## Homo sapiens CDC42EP1, Cdc42 effector protein 1 (entries 1 to 245 of 491)

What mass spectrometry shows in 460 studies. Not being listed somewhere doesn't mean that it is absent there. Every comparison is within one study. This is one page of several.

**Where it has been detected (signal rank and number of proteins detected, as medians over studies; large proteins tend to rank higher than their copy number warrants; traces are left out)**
soleus muscle [no. 270 of 5800 (1 study)]
tonsil [no. 370 of 5000 (1 study)]
Hep3B2.1-7 cells [no. 710 of 6600 (1 study)]
motor cortex [no. 490 of 3000 (1 study)]
SNU-423 cells [no. 1000 of 6600 (1 study)]
SNU-387 cells [no. 1300 of 6300 (2 studies, 1200 to 1400)]
white matter [no. 1100 of 3600 (3 studies, 820 to 2100)]
skeletal muscle myotubes [no. 1200 of 3400 (2 studies, 570 to 1700)]
bone marrow mesenchymal stromal cells [no. 1400 of 4800 (2 studies, 1100 to 1700)]
ReN-derived astrocytes [no. 980 of 2300 (1 study)]
iPSC-derived endothelial cells [no. 1700 of 6700 (1 study)]
iPSC-derived astrocytes [no. 1800 of 6800 (3 studies, 930 to 2400)]
synovial fibroblasts [no. 1400 of 4100 (2 studies, 930 to 1900)]
placenta [no. 1100 of 2500 (1 study)]
cerebral cortex [no. 1700 of 6100 (2 studies, 570 to 2900)]
SaOS-2 cells [no. 1700 of 5400 (2 studies, 1300 to 2100)]
dermal fibroblasts [no. 1800 of 5700 (9 studies, middle half 1100 to 2100)]
BJ-5ta cells [no. 1900 of 6400 (1 study)]
LX-2 cells [no. 2000 of 7300 (2 studies, 1600 to 2500)]
coronary artery endothelial cells [no. 1600 of 4800 (2 studies, 1000 to 2300)]
jejunal enteroids [no. 2000 of 6700 (1 study)]
HMC3 cells [no. 2200 of 8100 (2 studies, 1900 to 2600)]
KGN cells [no. 1700 of 4200 (2 studies, 1200 to 2100)]
foreskin fibroblasts [no. 2200 of 7200 (1 study)]
SK-MEL-147 cells [no. 2300 of 8000 (1 study)]
glioblastoma [no. 2000 of 6400 (3 studies, 760 to 2500)]
AC16 cells [no. 2100 of 6500 (2 studies, 2000 to 2100)]
JHOC-5 cells [no. 2200 of 6900 (2 studies, 2100 to 2200)]
HEK293T cells (Homo sapiens with Severe acute respiratory syndrome coronavirus 2) [no. 1900 of 5200 (1 study)]
Hs 578T cells [no. 2000 of 5600 (2 studies, 1400 to 2600)]
ARPE-19 cells [no. 2200 of 6600 (2 studies, 2100 to 2400)]
Huh7 cells (Homo sapiens with SARS coronavirus) [no. 2200 of 6500 (1 study)]
ES-2 cells [no. 1900 of 4800 (1 study)]
MRC-5 cells (Homo sapiens with Simian adenovirus Y25 with Severe acute respiratory syndrome coronavirus 2) [no. 2100 of 5900 (1 study)]
MRC-5 cells [no. 2200 of 5900 (1 study)]
Huh7 cells [no. 2400 of 7500 (8 studies, middle half 2000 to 2800)]
spleen [no. 1600 of 3200 (1 study)]
hepatic stellate cells [no. 2200 of 6400 (1 study)]
anterior lens capsule [no. 2100 of 5500 (1 study)]
aortic endothelial cells [no. 2600 of 8600 (1 study)]
trigeminal ganglion [no. 1400 of 2300 (1 study)]
endothelial colony forming cells [no. 2600 of 8300 (1 study)]
coronary artery smooth muscle cells [no. 1700 of 3600 (2 studies, 1700 to 1800)]
cancer-associated fibroblasts [no. 2400 of 6700 (2 studies, 2300 to 2400)]
skeletal muscle fibers [no. 1400 of 2400 (1 study)]
cholangiocytes [no. 2500 of 7500 (1 study)]
lentoid bodies [no. 2700 of 8700 (1 study)]
HUVEC-CS cells [no. 2200 of 5900 (1 study)]
bronchial epithelial cells (Homo sapiens with Severe acute respiratory syndrome coronavirus 2) [no. 2100 of 5400 (1 study)]
BLM cells [no. 2600 of 7700 (1 study)]
blood outgrowth endothelial cells [no. 2700 of 8300 (1 study)]
exocrine pancreas [no. 2300 of 5800 (2 studies, 2200 to 2300)]
cardiac endothelial cells [no. 2700 of 8400 (1 study)]
BT40 cells [no. 2000 of 4600 (1 study)]
cardiac fibroblasts [no. 1900 of 3900 (1 study)]
Huh7 cells (Homo sapiens with Severe acute respiratory syndrome coronavirus 2) [no. 2600 of 7600 (1 study)]
KURAMOCHI cells [no. 2200 of 5100 (1 study)]
brain endothelial cells [no. 2800 of 8500 (1 study)]
substantia nigra [no. 2200 of 5000 (2 studies, 1300 to 3100)]
premotor cortex [no. 1900 of 3700 (1 study)]
entorhinal cortex [no. 2100 of 4800 (1 study)]
hippocampus [no. 2100 of 4800 (3 studies, 1600 to 2300)]
skin fibroblasts [no. 2000 of 4300 (8 studies, middle half 1600 to 2200)]
aortic valve [no. 1900 of 3800 (1 study)]
liver endothelial cells [no. 2900 of 8400 (1 study)]
myoblasts [no. 1800 of 3400 (1 study)]
1BR3-hTERT cells [no. 2700 of 7400 (1 study)]
SU.86.86 cells [no. 2800 of 7900 (1 study)]
colorectal tumor [no. 2800 of 8000 (2 studies, 1600 to 4100)]
lung microvascular endothelial cells [no. 2100 of 4600 (1 study)]
brain [no. 2200 of 4900 (4 studies, 1600 to 3000)]
kidney tubular epithelial cells [no. 3000 of 9200 (1 study)]
bronchial epithelial cells (Homo sapiens with Severe acute respiratory syndrome-related coronavirus) [no. 2400 of 5400 (1 study)]
luminal progenitor cells [no. 2400 of 5800 (1 study)]
glioblastoma tumor [no. 1800 of 3100 (1 study)]
HT-1080 cells [no. 2900 of 8200 (3 studies, 2600 to 3000)]
myoblasts (Homo sapiens with Zika virus) [no. 1800 of 3300 (1 study)]
MDA-MB-468 cells [no. 3000 of 8800 (2 studies, 2800 to 3300)]
adipose-derived stem cells [no. 1800 of 3100 (1 study)]
mesangial cells [no. 2700 of 6800 (1 study)]
VL-17A cells [no. 2600 of 6100 (1 study)]
A2780 cells [no. 2800 of 7300 (3 studies, 2100 to 4000)]
iPSC-derived myoblasts [no. 2500 of 5700 (1 study)]
kidney endothelial cells [no. 3000 of 8500 (1 study)]
aortic smooth muscle cells [no. 2400 of 5300 (1 study)]
sensorimotor cortex [no. 1900 of 3200 (1 study)]
lung adenocarcinoma cells [no. 2800 of 7100 (2 studies, 2700 to 2800)]
HUVEC [no. 2700 of 6500 (5 studies, 2500 to 4300)]
liver sinusoidal endothelial cells [no. 2700 of 6800 (1 study)]
BT-549 cells [no. 2400 of 5400 (2 studies, 1300 to 3600)]
fibroblasts [no. 2700 of 6800 (5 studies, 2000 to 4700)]
A431 cells [no. 3000 of 8000 (2 studies, 2500 to 3500)]
glomerulus [no. 1800 of 2900 (2 studies, 1300 to 2400)]
mesenchymal stem cells [no. 2800 of 6800 (3 studies, 2200 to 2900)]
lung endothelial cells [no. 3100 of 8500 (1 study)]
LS180 cells [no. 3500 of 11000 (1 study)]
pancreas [no. 2500 of 5400 (4 studies, 1300 to 3700)]
cultured breast cell line [no. 2900 of 6900 (1 study)]
U2OS cells [no. 2800 of 6600 (13 studies, middle half 2400 to 3500)]
HFFF2 cells [no. 2800 of 6700 (1 study)]
keratinocytes [no. 2200 of 4300 (1 study)]
WPMY-1 cells [no. 1900 of 3100 (1 study)]
CaOV3 cells [no. 2400 of 5000 (1 study)]
CA1 region of hippocampus [no. 2600 of 5300 (1 study)]
cytotrophoblast progenitor cells [no. 1900 of 2900 (1 study)]
HEK293 Flp-In cells [no. 3200 of 8400 (1 study)]
PC-3 cells [no. 3100 of 7600 (3 studies, 2700 to 4400)]
OVCAR-8 cells [no. 2900 of 6600 (1 study)]
KYSE-270 cells [no. 3200 of 8300 (1 study)]
adrenal gland [no. 3000 of 6900 (2 studies, 2300 to 3700)]
left ventricle [no. 3000 of 6700 (2 studies, 2800 to 3100)]
GSC456 glioblastoma stem cells [no. 3000 of 7000 (1 study)]
AC16 cells (Homo sapiens with Severe acute respiratory syndrome coronavirus 2) [no. 2400 of 4400 (1 study)]
U251 cells [no. 2700 of 5400 (3 studies, 1700 to 3500)]
perirhinal cortex [no. 2500 of 4900 (1 study)]
iPSC-derived astrocytes (Homo sapiens with JC polyomavirus) [no. 3200 of 7600 (1 study)]
olfactory neuroepithelial cells [no. 2000 of 2900 (1 study)]
LPS141 cells [no. 3300 of 8200 (1 study)]
tumor [no. 2900 of 6200 (1 study)]
IMR-90 cells [no. 3200 of 7500 (1 study)]
HEK293T cells [no. 2800 of 5800 (21 studies, middle half 2300 to 3600)]
hTERT RPE-1 cells [no. 3300 of 7800 (2 studies, 2400 to 4300)]
myotubes [no. 2600 of 4800 (1 study)]
astrocytes [no. 2600 of 4800 (2 studies, 2200 to 3100)]
pancreatic stroma [no. 2800 of 5300 (1 study)]
bone marrow stromal stem cells [no. 2300 of 3700 (1 study)]
HFF-1 cells [no. 3200 of 7200 (2 studies, 2400 to 4100)]
kidney organoids [no. 2400 of 3800 (2 studies, 2200 to 2600)]
DKFZ-BT40 cells [no. 2900 of 5600 (1 study)]
A1847 cells [no. 2600 of 4400 (1 study)]
bronchial epithelial cells [no. 2900 of 5500 (1 study)]
AGS cells [no. 3100 of 6400 (2 studies, 2900 to 3300)]
induced hepatocytes [no. 3000 of 5900 (1 study)]
A-498 cells [no. 3300 of 7400 (1 study)]
pancreatic islets [no. 2600 of 4700 (3 studies, 2200 to 4100)]
pancreatic tumor [no. 3500 of 8200 (2 studies, 2600 to 4400)]
SiHa cells (Homo sapiens with Human papillomavirus type 16) [no. 2400 of 3900 (1 study)]
middle temporal gyrus [no. 2200 of 3200 (1 study)]
differentiated neural progenitor cells [no. 3000 of 5900 (1 study)]
A431/CCKBR cells [no. 2300 of 3500 (1 study)]
OE33 cells [no. 2900 of 5500 (1 study)]
bone marrow mesenchymal progenitor cells [no. 2300 of 3500 (1 study)]
293T cells [no. 3400 of 7600 (1 study)]
granulosa cells [no. 2800 of 5200 (2 studies, 2800 to 2900)]
U-87 MG cells [no. 3500 of 7900 (2 studies, 2300 to 4700)]
valve interstitial cells [no. 3400 of 7600 (1 study)]
H460 cells [no. 3200 of 6500 (1 study)]
skin organoid epidermis [no. 3300 of 7100 (1 study)]
fibroblasts (Homo sapiens with Murine respirovirus) [no. 3400 of 7300 (1 study)]
293T cells (Homo sapiens with Severe acute respiratory syndrome coronavirus 2) [no. 3500 of 7600 (1 study)]
nasal mucosa [no. 2500 of 4000 (1 study)]
2-cell embryo [no. 3200 of 6100 (1 study)]
endothelial cells [no. 2700 of 4300 (1 study)]
EA.hy926 cells [no. 3600 of 7900 (2 studies, 3000 to 4200)]
T24 cells [no. 3600 of 7700 (2 studies, 3200 to 3900)]
K562 cells [no. 3400 of 7200 (12 studies, middle half 3100 to 4100)]
germinal vesicle oocytes [no. 3200 of 6000 (1 study)]
TIG-3 cells [no. 3300 of 6700 (1 study)]
bone marrow mesenchymal stem cells [no. 3400 of 7100 (1 study)]
imBMEP-A cells [no. 2400 of 3500 (1 study)]
H441 cells [no. 3600 of 7700 (2 studies, 2900 to 4300)]
cancer cell lines [no. 3400 of 6900 (2 studies, 2300 to 4500)]
exocrine pancreas parenchyma [no. 3200 of 5900 (1 study)]
HAP1 cells [no. 3500 of 7100 (10 studies, middle half 3400 to 4000)]
dental pulp stem cells [no. 2800 of 4400 (1 study)]
organotypic epidermis [no. 3400 of 6700 (1 study)]
skin [no. 3000 of 5200 (1 study)]
osteoblasts [no. 3500 of 7100 (1 study)]
ERα-CALUX cells [no. 2900 of 4700 (1 study)]
NCI-H1975 cells [no. 3800 of 7900 (1 study)]
dermal lymphatic endothelial cells [no. 2900 of 4600 (1 study)]
astrocytes (Homo sapiens with Severe acute respiratory syndrome coronavirus 2) [no. 3200 of 5600 (1 study)]
astrocytes (Homo sapiens with Human immunodeficiency virus 1 with Severe acute respiratory syndrome coronavirus 2) [no. 3200 of 5600 (1 study)]
HFFF-TERT fibroblasts [no. 3500 of 6900 (2 studies, 3200 to 3800)]
GAMG cells [no. 3600 of 7000 (2 studies, 3400 to 3700)]
Flp-In 293 cells [no. 3800 of 7700 (1 study)]
LS174T cells [no. 3300 of 6000 (1 study)]
1321N1 cells [no. 4500 of 11000 (1 study)]
NCI-H2030 cells [no. 3800 of 7900 (1 study)]
neural stem cells [no. 4000 of 8400 (2 studies, 3100 to 4800)]
umbilical vein endothelial cells [no. 3300 of 5900 (3 studies, 2400 to 4500)]
temporal cortex [no. 3200 of 5300 (1 study)]
esophagus [no. 3400 of 5900 (2 studies, 3100 to 3700)]
prostate cancer cells [no. 4300 of 9600 (1 study)]
heart left ventricle [no. 3600 of 6800 (2 studies, 3000 to 4300)]
right atrium [no. 3200 of 5200 (1 study)]
head and neck squamous cell carcinoma tumor [no. 4200 of 9200 (1 study)]
brain microvascular endothelial cells [no. 3200 of 5100 (4 studies, 2500 to 3700)]
MEL202 R625G-DEG cells [no. 4000 of 7900 (1 study)]
HEK293 cells [no. 3800 of 7200 (22 studies, middle half 2900 to 4300)]
ovarian tumor [no. 3800 of 7300 (1 study)]
giant cell tumor of bone cells [no. 3700 of 7000 (1 study)]
UM-UC-3 cells [no. 3200 of 5200 (1 study)]
EGI-1 cells [no. 3400 of 5800 (1 study)]
iPSC-derived midbrain progenitor cells [no. 3700 of 6700 (1 study)]
SUM159PT cells [no. 3700 of 6800 (2 studies, 3400 to 4100)]
lung [no. 3900 of 7300 (4 studies, 1900 to 4700)]
SK-N-SH cells (Homo sapiens with Severe acute respiratory syndrome coronavirus 2) [no. 3100 of 4600 (1 study)]
HFFF-TERT fibroblasts (Homo sapiens with Vaccinia virus) [no. 3800 of 6900 (2 studies, 3700 to 4000)]
low-grade serous ovarian carcinoma cell lines [no. 3400 of 5500 (1 study)]
osteosarcoma cells [no. 3900 of 7100 (1 study)]
LGG275 astrocytoma cells [no. 3400 of 5300 (1 study)]
HFF-1 cells (Homo sapiens with Human betaherpesvirus 5) [no. 3300 of 5100 (1 study)]
22Rv1 cells [no. 3500 of 5400 (2 studies, 3100 to 3800)]
bladder cancer cell lines [no. 3300 of 4900 (1 study)]
liver [no. 4100 of 7500 (2 studies, 2800 to 5400)]
iPSC-derived retinal pigment epithelium [no. 4200 of 7600 (1 study)]
A549-ACE2 cells [no. 3400 of 5100 (1 study)]
embryoid bodies [no. 4100 of 7200 (1 study)]
MDA-MB-231 cells [no. 3800 of 6300 (10 studies, middle half 3200 to 4200)]
HepG2 cells [no. 4200 of 7800 (12 studies, middle half 3500 to 4700)]
colon [no. 3300 of 4800 (3 studies, 2400 to 3800)]
Huh7 cells (Homo sapiens with MERS coronavirus) [no. 4000 of 6900 (1 study)]
jejunal mucosa [no. 3900 of 6400 (1 study)]
SNU-C5 cells (Homo sapiens with Escherichia coli) [no. 4600 of 9100 (1 study)]
pericytes (Homo sapiens with Severe acute respiratory syndrome coronavirus 2) [no. 3900 of 6500 (1 study)]
HaCaT cells [no. 4500 of 8400 (3 studies, 3800 to 5000)]
SNU-C5 cells [no. 4400 of 8000 (1 study)]
medulloblastoma [no. 4400 of 8200 (1 study)]
LM3 cells [no. 3600 of 5300 (1 study)]
medulloblastoma tumor [no. 4500 of 8300 (1 study)]
iPSC-derived cardiomyocytes [no. 4600 of 8800 (2 studies, 2400 to 6800)]
hepatocytes [no. 3600 of 5200 (1 study)]
QBI-293 cells [no. 4100 of 7000 (1 study)]
A549-ACE2 cells (Homo sapiens with Severe acute respiratory syndrome coronavirus 2) [no. 3600 of 5200 (1 study)]
KM12 cells [no. 4100 of 6700 (1 study)]
HFFF-TERT fibroblasts (Homo sapiens with Human betaherpesvirus 5) [no. 4200 of 7000 (2 studies)]
gastric cancer cell lines [no. 4300 of 7500 (1 study)]
pericytes (Homo sapiens with Human immunodeficiency virus 1 with Severe acute respiratory syndrome coronavirus 2) [no. 4000 of 6500 (1 study)]
DKFZ-BT66 cells [no. 3800 of 5700 (1 study)]
DLD-1 cells [no. 4800 of 9300 (2 studies, 4600 to 5100)]
Flp-In T-REx 293 cells [no. 4600 of 8300 (1 study)]
MEG-01 cells [no. 4400 of 7400 (1 study)]
articular chondrocytes [no. 4400 of 7200 (1 study)]
breast tumor [no. 4200 of 6700 (1 study)]
BT-20 cells [no. 4600 of 8100 (1 study)]
RKO cells [no. 4300 of 7000 (3 studies, 2600 to 4500)]
choroid plexus organoids [no. 4100 of 6300 (1 study)]
MIA PaCa-2 cells [no. 4300 of 6800 (5 studies, 2900 to 5100)]
thoracic aorta [no. 4300 of 6800 (1 study)]
glioma stem cells [no. 4800 of 8500 (2 studies, 3000 to 6600)]
colorectal adenoma [no. 4100 of 6300 (2 studies, 3400 to 4900)]
retinal pigment epithelium [no. 4400 of 7100 (1 study)]
PANC-1 cells [no. 4800 of 8200 (2 studies, 4400 to 5200)]
LM2 cells [no. 4500 of 7400 (1 study)]